# Proteome of the mouse kidney, pooled across four adult ages (rows 1–274 of 6593)

Kidneys were removed from mice aged 4, 8, 12 and 20 months after the blood was cleared by saline perfusion through the heart. Proteins were digested and quantified label-free by data-independent acquisition mass spectrometry. The four ages are pooled to describe the adult kidney.

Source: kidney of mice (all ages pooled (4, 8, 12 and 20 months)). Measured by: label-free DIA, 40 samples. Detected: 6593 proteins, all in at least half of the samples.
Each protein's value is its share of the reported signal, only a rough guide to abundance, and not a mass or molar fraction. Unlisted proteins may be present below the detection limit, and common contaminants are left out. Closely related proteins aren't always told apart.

Actb (Actin, cytoplasmic 1) [P60710]: 2.6%; H2ax (Histone H2AX) [P27661]: 2.3%; H4c1 (Histone H4) [P62806]: 1.7%; Slc25a5 (ADP/ATP translocase 2) [P51881]: 1.7%; Atp5a1 (ATP synthase subunit alpha) [D3Z6F5]: 1.2%; H3-5/H3c1/H3c2/… (Histone H3.3C) [P02301]: 1.2%; Gapdh (Glyceraldehyde-3-phosphate dehydrogenase) [P16858]: 1.2%; Atp5f1b (ATP synthase F(1) complex catalytic subunit beta, mitochondrial) [P56480]: 0.86%; Atp1a1 (Sodium/potassium-transporting ATPase subunit alpha-1) [Q8VDN2]: 0.81%; H2bc14/H2bc9/H2bc18/… (Histone H2B type 1-M) [P10854]: 0.8%; Ldhb (L-lactate dehydrogenase B chain) [P16125]: 0.78%; Aldob (Fructose-bisphosphate aldolase B) [Q91Y97]: 0.78%; Cox5a (Cytochrome c oxidase subunit 5A, mitochondrial) [P12787]: 0.76%; Prdx5 (Peroxiredoxin-5, mitochondrial) [P99029]: 0.73%; Ass1 (Argininosuccinate synthase) [P16460]: 0.72%; Hbb-bs (Beta-globin) [A8DUK4]: 0.7%; Rida (2-iminobutanoate/2-iminopropanoate deaminase) [P52760]: 0.68%; Mdh1 (Malate dehydrogenase, cytoplasmic) [P14152]: 0.65%; Eef1a1 (Elongation factor 1-alpha 1) [P10126]: 0.61%; Ehhadh (Peroxisomal bifunctional enzyme) [Q9DBM2]: 0.56%; Akr1e2 (1,5-anhydro-D-fructose reductase) [Q9DCT1]: 0.54%; Slc25a3 (Solute carrier family 25 member 3) [Q8VEM8]: 0.5%; Acsm2 (Acyl-coenzyme A synthetase ACSM2, mitochondrial) [Q8K0L3]: 0.5%; Mtco2 (Cytochrome c oxidase subunit 2) [P00405]: 0.5%.
Hba-a1 (Alpha globin 1) [Q91VB8]: 0.48%; Cycs (Cytochrome c, somatic) [P62897]: 0.47%; Mdh2 (Malate dehydrogenase, mitochondrial) [P08249]: 0.44%; Acta2 (Actin, aortic smooth muscle) [P62737]: 0.43%; Aldh6a1 (Methylmalonate-semialdehyde/malonate-semialdehyde dehydrogenase [acylating], mitochondrial) [Q9EQ20]: 0.42%; Acadm (Medium-chain specific acyl-CoA dehydrogenase, mitochondrial) [P45952]: 0.41%; Prdx1 (Peroxiredoxin-1) [P35700]: 0.41%; Alb (Albumin) [P07724]: 0.4%; Atp1b1 (Sodium/potassium-transporting ATPase subunit beta-1) [P14094]: 0.39%; Ndufa4 (Cytochrome c oxidase subunit NDUFA4) [Q62425]: 0.39%; Sord (Sorbitol dehydrogenase) [Q64442]: 0.39%; H1-4 (Histone H1.4) [P43274]: 0.39%; Eno1 (Alpha-enolase) [P17182]: 0.39%; H1-2 (Histone H1.2) [P15864]: 0.38%; Hspd1 (60 kDa heat shock protein, mitochondrial) [P63038]: 0.36%; Fbp1 (Fructose-1,6-bisphosphatase 1) [Q9QXD6]: 0.34%; Aadat (Kynurenine/alpha-aminoadipate aminotransferase, mitochondrial) [Q9WVM8]: 0.34%; Cox4i1 (Cytochrome c oxidase subunit 4 isoform 1, mitochondrial) [P19783]: 0.33%; Sod1 (Superoxide dismutase [Cu-Zn]) [P08228]: 0.33%; Cox6b1 (Cytochrome c oxidase subunit 6B1) [P56391]: 0.32%; Hspa8 (Heat shock cognate 71 kDa protein) [P63017]: 0.32%; Gstm1 (Glutathione S-transferase Mu 1) [P10649]: 0.32%; Idh2 (Isocitrate dehydrogenase [NADP], mitochondrial) [P54071]: 0.32%; Atp5mf (ATP synthase F(0) complex subunit f, mitochondrial) [P56135]: 0.31%.
Acy3 (N-acyl-aromatic-L-amino acid amidohydrolase (carboxylate-forming)) [Q91XE4]: 0.31%; Cox6c (Cytochrome c oxidase subunit 6C) [Q9CPQ1]: 0.3%; Gsta5 (Glutathione S-transferase) [E9Q6L7]: 0.3%; Cox5b (Cytochrome c oxidase subunit 5B, mitochondrial) [P19536]: 0.29%; H1-0 (Histone H1.0) [P10922]: 0.29%; Atp5f1c (ATP synthase F(1) complex subunit gamma, mitochondrial) [Q91VR2]: 0.29%; Aldh2 (Aldehyde dehydrogenase, mitochondrial) [P47738]: 0.28%; Etfb (Electron transfer flavoprotein subunit beta) [Q9DCW4]: 0.27%; Nme1 (Nucleoside diphosphate kinase A) [P15532]: 0.27%; Hadh (Hydroxyacyl-coenzyme A dehydrogenase, mitochondrial) [Q61425]: 0.27%; Atp5f1d (ATP synthase F(1) complex subunit delta, mitochondrial) [Q9D3D9]: 0.26%; Tpi1 (Triosephosphate isomerase) [P17751]: 0.26%; Cat (Catalase) [P24270]: 0.26%; Hspe1 (10 kDa heat shock protein, mitochondrial) [Q64433]: 0.26%; Acat1 (Acetyl-CoA acetyltransferase, mitochondrial) [Q8QZT1]: 0.25%; Slc27a2 (Long-chain fatty acid transport protein 2) [O35488]: 0.25%; Aco2 (Aconitate hydratase, mitochondrial) [Q99KI0]: 0.25%; Ldha (L-lactate dehydrogenase A chain) [P06151]: 0.25%; Ddt (D-dopachrome decarboxylase) [O35215]: 0.25%; Cox7a2 (Cytochrome c oxidase subunit 7A2, mitochondrial) [P48771]: 0.25%; Acadl (Long-chain specific acyl-CoA dehydrogenase, mitochondrial) [P51174]: 0.24%; Ywhae (14-3-3 protein epsilon) [P62259]: 0.24%; Atp5pd (ATP synthase peripheral stalk subunit d, mitochondrial) [Q9DCX2]: 0.24%; Akr1a1 (Aldo-keto reductase family 1 member A1) [Q9JII6]: 0.23%.
Uqcrc1 (Cytochrome b-c1 complex subunit 1, mitochondrial) [Q9CZ13]: 0.23%; Cryz (Quinone oxidoreductase) [P47199]: 0.23%; Cdh16 (Cadherin-16) [O88338]: 0.23%; Prdx4 (Peroxiredoxin-4) [O08807]: 0.23%; Esd (S-formylglutathione hydrolase) [Q9R0P3]: 0.22%; Got2 (Aspartate aminotransferase, mitochondrial) [P05202]: 0.22%; Rps12 (Small ribosomal subunit protein eS12) [P63323]: 0.21%; Tuba4a (Tubulin alpha-4A chain) [P68368]: 0.21%; Atp5pb (ATP synthase peripheral stalk subunit b, mitochondrial) [Q9CQQ7]: 0.21%; Akr1c21 (Aldo-keto reductase family 1 member C21) [Q91WR5]: 0.21%; Keg1 (Glycine N-acyltransferase-like protein Keg1) [Q9DCY0]: 0.21%; Dlat (Dihydrolipoyllysine-residue acetyltransferase component of pyruvate dehydrogenase complex, mitochondrial) [Q8BMF4]: 0.21%; Aqp1 (Aquaporin-1) [Q02013]: 0.2%; Pgk1 (Phosphoglycerate kinase 1) [P09411]: 0.2%; Uqcrfs1 (Cytochrome b-c1 complex subunit Rieske, mitochondrial) [Q9CR68]: 0.2%; Pecr (Peroxisomal trans-2-enoyl-CoA reductase) [Q99MZ7]: 0.2%; Vdac1 (Non-selective voltage-gated ion channel VDAC1) [Q60932]: 0.2%; Idh1 (Isocitrate dehydrogenase [NADP] cytoplasmic) [O88844]: 0.2%; Slc25a4 (ADP/ATP translocase 1) [P48962]: 0.2%; Aldh4a1 (Delta-1-pyrroline-5-carboxylate dehydrogenase, mitochondrial) [Q8CHT0]: 0.19%; Pc (Pyruvate carboxylase, mitochondrial) [Q05920]: 0.19%; Gsta4 (Glutathione S-transferase A4) [P24472]: 0.18%; Etfa (Electron transfer flavoprotein subunit alpha, mitochondrial) [Q99LC5]: 0.18%; Uqcrc2 (Cytochrome b-c1 complex subunit 2, mitochondrial) [Q9DB77]: 0.18%.
Ivd (Isovaleryl-CoA dehydrogenase, mitochondrial) [Q9JHI5]: 0.18%; Mif (Macrophage migration inhibitory factor) [P34884]: 0.18%; Ppia (Peptidyl-prolyl cis-trans isomerase A) [P17742]: 0.18%; Psap (Prosaposin) [Q61207]: 0.18%; Acaa2 (3-ketoacyl-CoA thiolase, mitochondrial) [Q8BWT1]: 0.17%; Uqcrb (Cytochrome b-c1 complex subunit 7) [Q9D855]: 0.17%; Suclg1 (Succinate--CoA ligase [ADP/GDP-forming] subunit alpha, mitochondrial) [Q9WUM5]: 0.17%; Sdha (Succinate dehydrogenase [ubiquinone] flavoprotein subunit, mitochondrial) [Q8K2B3]: 0.17%; Uqcrq (Cytochrome b-c1 complex subunit 8) [Q9CQ69]: 0.17%; Atp5o (ATP synthase subunit O, mitochondrial) [A0A338P776]: 0.17%; Atp5f1e (ATP synthase F(1) complex subunit epsilon, mitochondrial) [P56382]: 0.17%; Oxct1 (Succinyl-CoA:3-ketoacid coenzyme A transferase 1, mitochondrial) [Q9D0K2]: 0.17%; Calm1/Calm2/Calm3 (Calmodulin-1) [P0DP26]: 0.16%; Dld (Dihydrolipoyl dehydrogenase, mitochondrial) [O08749]: 0.16%; Ywhaz (14-3-3 protein zeta/delta) [P63101]: 0.16%; Hsp90ab1 (Heat shock protein HSP 90-beta) [P11499]: 0.16%; Cyp4b1 (Cytochrome P450 4B1) [Q64462]: 0.16%; Mep1a (Meprin A subunit alpha) [P28825]: 0.15%; Hint1 (Adenosine 5'-monophosphoramidase HINT1) [P70349]: 0.15%; Cyb5r3 (NADH-cytochrome b5 reductase 3) [Q9DCN2]: 0.15%; Bphl (Serine hydrolase BPHL) [Q8R164]: 0.15%; Pdzk1 (Na(+)/H(+) exchange regulatory cofactor NHE-RF3) [Q9JIL4]: 0.15%; Fh (Fumarate hydratase, mitochondrial) [P97807]: 0.15%; Cs (Citrate synthase, mitochondrial) [Q9CZU6]: 0.15%.
Adsl (Adenylosuccinate lyase) [P54822]: 0.15%; Ces1f (Carboxylesterase 1F) [Q91WU0]: 0.15%; Gpx1 (Glutathione peroxidase 1) [P11352]: 0.15%; Nudt19 (Acyl-coenzyme A diphosphatase NUDT19) [P11930]: 0.15%; Prdx3 (Thioredoxin-dependent peroxide reductase, mitochondrial) [P20108]: 0.15%; Tubb4b (Tubulin beta-4B chain) [P68372]: 0.14%; Cox7c (Cytochrome c oxidase subunit 7C, mitochondrial) [P17665]: 0.14%; Cyc1 (Cytochrome c1, heme protein, mitochondrial) [Q9D0M3]: 0.14%; Sdhb (Succinate dehydrogenase [ubiquinone] iron-sulfur subunit, mitochondrial) [Q9CQA3]: 0.14%; Scp2 (Sterol carrier protein 2) [P32020]: 0.14%; Fah (Fumarylacetoacetase) [P35505]: 0.14%; Selenbp1 (Methanethiol oxidase) [P17563]: 0.14%; Ezr (Ezrin) [P26040]: 0.14%; Sod2 (Superoxide dismutase [Mn], mitochondrial) [P09671]: 0.14%; Glud1 (Glutamate dehydrogenase 1, mitochondrial) [P26443]: 0.14%; Dbi (Acyl-CoA-binding protein) [P31786]: 0.14%; Hao2 (2-Hydroxyacid oxidase 2) [Q9NYQ2]: 0.14%; Suclg2 (Succinate--CoA ligase [GDP-forming] subunit beta, mitochondrial) [Q9Z2I8]: 0.13%; Hadhb (Trifunctional enzyme subunit beta, mitochondrial) [Q99JY0]: 0.13%; Pdia3 (Protein disulfide-isomerase A3) [P27773]: 0.13%; Pgam1 (Phosphoglycerate mutase 1) [Q9DBJ1]: 0.13%; Lrp2 (Low-density lipoprotein receptor-related protein 2) [A2ARV4]: 0.13%; Adh1 (Alcohol dehydrogenase 1) [P00329]: 0.13%; Aldh9a1 (4-trimethylaminobutyraldehyde dehydrogenase) [Q9JLJ2]: 0.13%.
Aldoa (Fructose-bisphosphate aldolase A) [P05064]: 0.13%; Crmp1 (Dihydropyrimidinase-related protein 1) [P97427]: 0.13%; Pipox (Peroxisomal sarcosine oxidase) [Q9D826]: 0.13%; Gatm (Glycine amidinotransferase, mitochondrial) [Q9D964]: 0.13%; Atp6v1b2 (V-type proton ATPase subunit B, brain isoform) [P62814]: 0.13%; Acot13 (Acyl-coenzyme A thioesterase 13) [Q9CQR4]: 0.13%; Cryl1 (Lambda-crystallin homolog) [Q99KP3]: 0.13%; Ldhd (Probable D-lactate dehydrogenase, mitochondrial) [Q7TNG8]: 0.13%; Tkt (Transketolase) [P40142]: 0.13%; Pkm (Pyruvate kinase PKM) [P52480]: 0.12%; Gsta3 (Glutathione S-transferase A3) [P30115]: 0.12%; Cbr1 (Carbonyl reductase [NADPH] 1) [P48758]: 0.12%; Cyb5a (Cytochrome b5) [P56395]: 0.12%; Ggt1 (Glutathione hydrolase 1 proenzyme) [Q60928]: 0.12%; Atp5mg (ATP synthase F(0) complex subunit g, mitochondrial) [Q9CPQ8]: 0.12%; Echs1 (Enoyl-CoA hydratase, mitochondrial) [Q8BH95]: 0.12%; Dlst (Dihydrolipoyllysine-residue succinyltransferase component of 2-oxoglutarate dehydrogenase complex, mitochondrial) [Q9D2G2]: 0.12%; Nherf1 (Na(+)/H(+) exchange regulatory cofactor NHE-RF1) [P70441]: 0.12%; Aldh1l1 (Cytosolic 10-formyltetrahydrofolate dehydrogenase) [Q8R0Y6]: 0.12%; Hspa5 (Endoplasmic reticulum chaperone BiP) [P20029]: 0.12%; Ywhaq (14-3-3 protein theta) [P68254]: 0.12%; Ogdh (2-oxoglutarate dehydrogenase complex component E1) [Q60597]: 0.12%; Ndufc2 (NADH dehydrogenase [ubiquinone] 1 subunit C2) [Q9CQ54]: 0.12%; Mtarc2 (Mitochondrial amidoxime reducing component 2) [Q922Q1]: 0.12%.
Idh3a (Isocitrate dehydrogenase [NAD] subunit alpha, mitochondrial) [Q9D6R2]: 0.12%; Atp6v1a (V-type proton ATPase catalytic subunit A) [P50516]: 0.11%; Napsa (Napsin-A) [O09043]: 0.11%; Glyat (Glycine N-acyltransferase) [Q91XE0]: 0.11%; Hspa9 (Stress-70 protein, mitochondrial) [P38647]: 0.11%; Tagln2 (Transgelin-2) [Q9WVA4]: 0.11%; Decr1 (2,4-dienoyl-CoA reductase [(3E)-enoyl-CoA-producing], mitochondrial) [Q9CQ62]: 0.11%; Atp5mk (ATP synthase F(0) complex subunit k, mitochondrial) [Q78IK2]: 0.11%; Gpd1 (Glycerol-3-phosphate dehydrogenase [NAD(+)], cytoplasmic) [P13707]: 0.11%; Gstp1 (Glutathione S-transferase P 1) [P19157]: 0.11%; Tufm (Elongation factor Tu, mitochondrial) [Q8BFR5]: 0.11%; Hibadh (3-hydroxyisobutyrate dehydrogenase, mitochondrial) [Q99L13]: 0.11%; Ak2 (Adenylate kinase 2, mitochondrial) [Q9WTP6]: 0.11%; Sardh (Sarcosine dehydrogenase, mitochondrial) [Q99LB7]: 0.11%; Hint2 (Adenosine 5'-monophosphoramidase HINT2) [Q9D0S9]: 0.11%; Vdac2 (Non-selective voltage-gated ion channel VDAC2) [Q60930]: 0.1%; Atp5me (ATP synthase F(0) complex subunit e, mitochondrial) [Q06185]: 0.1%; Ndufb11 (NADH dehydrogenase [ubiquinone] 1 beta subcomplex subunit 11, mitochondrial) [O09111]: 0.1%; Ugt1a7 (UDP-glucuronosyltransferase 1A7) [Q6ZQM8]: 0.1%; Pdhb (Pyruvate dehydrogenase E1 component subunit beta, mitochondrial) [Q9D051]: 0.1%; Ndufv1 (NADH dehydrogenase [ubiquinone] flavoprotein 1, mitochondrial) [Q91YT0]: 0.1%; Ahcy (Adenosylhomocysteinase) [P50247]: 0.1%; Acot1 (Acyl-coenzyme A thioesterase 1) [O55137]: 0.1%; Pebp1 (Phosphatidylethanolamine-binding protein 1) [P70296]: 0.1%.
Ndufs1 (NADH-ubiquinone oxidoreductase 75 kDa subunit, mitochondrial) [Q91VD9]: 0.1%; Txn (Thioredoxin) [P10639]: 0.099%; Bdh1 (D-beta-hydroxybutyrate dehydrogenase, mitochondrial) [Q80XN0]: 0.099%; Mettl7a1 (Methyltransferase-like 7A1) [Q8C6B0]: 0.098%; Pdha1 (Pyruvate dehydrogenase E1 component subunit alpha, somatic form, mitochondrial) [P35486]: 0.097%; Calr (Calreticulin) [P14211]: 0.097%; Khk (Ketohexokinase) [P97328]: 0.097%; Calb1 (Calbindin) [P12658]: 0.096%; Gatd3 (Glutamine amidotransferase-like class 1 domain-containing protein 3, mitochondrial) [Q9D172]: 0.096%; Acox1 (Peroxisomal acyl-coenzyme A oxidase 1) [Q9R0H0]: 0.096%; Uqcr10 (Cytochrome b-c1 complex subunit 9) [Q8R1I1]: 0.095%; Vil1 (Villin-1) [Q62468]: 0.095%; Eef2 (Elongation factor 2) [P58252]: 0.095%; Gdi2 (Rab GDP dissociation inhibitor beta) [Q61598]: 0.093%; Mpc2 (Mitochondrial pyruvate carrier 2) [Q9D023]: 0.093%; Anxa5 (Annexin A5) [P48036]: 0.093%; Ndrg1 (Protein NDRG1) [Q62433]: 0.092%; Fxyd2 (Sodium/potassium-transporting ATPase subunit gamma) [Q04646]: 0.092%; Atpif1 (ATP synthase F1 subunit epsilon) [E9PV44]: 0.092%; Rhoa (Transforming protein RhoA) [Q9QUI0]: 0.091%; Sucla2 (Succinate--CoA ligase [ADP-forming] subunit beta, mitochondrial) [Q9Z2I9]: 0.091%; Prdx2 (Peroxiredoxin-2) [Q61171]: 0.091%; Atp5pf (ATP synthase peripheral stalk subunit F6, mitochondrial) [P97450]: 0.091%; Park7 (Parkinson disease protein 7 homolog) [Q99LX0]: 0.088%.
Cltc (Clathrin heavy chain 1) [Q68FD5]: 0.088%; Acads (Short-chain specific acyl-CoA dehydrogenase, mitochondrial) [Q07417]: 0.088%; Hoga1 (4-hydroxy-2-oxoglutarate aldolase, mitochondrial) [Q9DCU9]: 0.087%; Eci3 (Enoyl-CoA delta isomerase 3, peroxisomal) [Q78JN3]: 0.087%; Hnrnpa2b1 (Heterogeneous nuclear ribonucleoproteins A2/B1) [O88569]: 0.087%; Grhpr (Glyoxylate reductase/hydroxypyruvate reductase) [Q91Z53]: 0.087%; Lyz2 (Lysozyme C-2) [P08905]: 0.086%; Abhd14b (Putative protein-lysine deacylase ABHD14B) [Q8VCR7]: 0.086%; Tuba1c (Tubulin alpha-1C chain) [P68373]: 0.086%; Lap3 (Cytosol aminopeptidase) [Q9CPY7]: 0.085%; Pck1 (Phosphoenolpyruvate carboxykinase, cytosolic [GTP]) [Q9Z2V4]: 0.084%; Actn4 (Alpha-actinin-4) [P57780]: 0.084%; Fabp4 (Fatty acid-binding protein, adipocyte) [P04117]: 0.084%; Pcbd1 (Pterin-4-alpha-carbinolamine dehydratase) [P61458]: 0.083%; Myl6 (Myosin light polypeptide 6) [Q60605]: 0.083%; Cisd1 (CDGSH iron-sulfur domain-containing protein 1) [Q91WS0]: 0.083%; Nnt (NAD(P) transhydrogenase, mitochondrial) [Q61941]: 0.082%; Ugt3a2 (UDP-glucuronosyltransferase 3A2) [Q8JZZ0]: 0.082%; Msn (Moesin) [P26041]: 0.081%; Cox6a1 (Cytochrome c oxidase subunit 6A1, mitochondrial) [P43024]: 0.081%; Ndufa10 (NADH dehydrogenase [ubiquinone] 1 alpha subcomplex subunit 10, mitochondrial) [Q99LC3]: 0.081%; Cotl1 (Coactosin-like protein) [Q9CQI6]: 0.08%; Aldh7a1 (Alpha-aminoadipic semialdehyde dehydrogenase) [Q9DBF1]: 0.08%; Eif5a (Eukaryotic translation initiation factor 5A-1) [P63242]: 0.08%.
Anpep (Aminopeptidase N) [P97449]: 0.08%; Nat8 (N-acetyltransferase 8) [Q9JIY7]: 0.079%; Ndufa8 (NADH dehydrogenase [ubiquinone] 1 alpha subcomplex subunit 8) [Q9DCJ5]: 0.079%; Fabp3 (Fatty acid-binding protein, heart) [P11404]: 0.079%; Cndp2 (Cytosolic non-specific dipeptidase) [Q9D1A2]: 0.079%; Gnb2 (Guanine nucleotide-binding protein G(I)/G(S)/G(T) subunit beta-2) [P62880]: 0.078%; Rac1 (Ras-related C3 botulinum toxin substrate 1) [P63001]: 0.078%; Mpc1 (Mitochondrial pyruvate carrier 1) [P63030]: 0.078%; Hadha (Trifunctional enzyme subunit alpha, mitochondrial) [Q8BMS1]: 0.077%; S100g (Protein S100-G) [P97816]: 0.077%; Ca2 (Carbonic anhydrase 2) [P00920]: 0.077%; Abcb6 (ATP-binding cassette sub-family B member 6) [Q9DC29]: 0.077%; Ndufs5 (NADH dehydrogenase [ubiquinone] iron-sulfur protein 5) [Q99LY9]: 0.077%; Pfn1 (Profilin-1) [P62962]: 0.076%; Gng12 (Guanine nucleotide-binding protein G(I)/G(S)/G(O) subunit gamma-12) [Q9DAS9]: 0.076%; Adh5 (Alcohol dehydrogenase class-3) [P28474]: 0.076%; Isoc2a (Isochorismatase domain-containing protein 2A) [P85094]: 0.076%; Tpm1 (Tropomyosin alpha-1 chain) [P58771]: 0.076%; Ak4 (Adenylate kinase 4, mitochondrial) [Q9WUR9]: 0.075%; Rpl13 (Large ribosomal subunit protein eL13) [P47963]: 0.074%; Hmgcl (Hydroxymethylglutaryl-CoA lyase, mitochondrial) [P38060]: 0.074%; Ndufs3 (NADH dehydrogenase [ubiquinone] iron-sulfur protein 3, mitochondrial) [Q9DCT2]: 0.074%; Tkfc (Triokinase/FMN cyclase) [Q8VC30]: 0.073%; Akr1b1 (Aldo-keto reductase family 1 member B1) [P45376]: 0.073%.
Atp6v1e1 (V-type proton ATPase subunit E 1) [P50518]: 0.073%; Pter (N-acetyltaurine hydrolase) [Q60866]: 0.073%; Rps9 (Small ribosomal subunit protein uS4) [Q6ZWN5]: 0.073%; Prdx6 (Peroxiredoxin-6) [O08709]: 0.072%; Rps7 (Small ribosomal subunit protein eS7) [P62082]: 0.072%; 4931406C07Rik (RIKEN cDNA 4931406C07 gene) [A0A1L1SSF8]: 0.071%; Inmt (Indolethylamine N-methyltransferase) [P40936]: 0.071%; Aco1 (Cytoplasmic aconitate hydratase) [P28271]: 0.071%; Acadvl (Very long-chain specific acyl-CoA dehydrogenase, mitochondrial) [P50544]: 0.071%; Gpi (Glucose-6-phosphate isomerase) [P06745]: 0.071%.

The sodium pump (Atp1a1, Atp1b1) and many mitochondrial respiratory proteins are abundant, as expected for the energy-demanding transport work of the tubules. Proximal tubule enzymes stand out, including the gluconeogenic Fbp1 and Aldob, Ehhadh, Acsm2, Acy3 and Sord.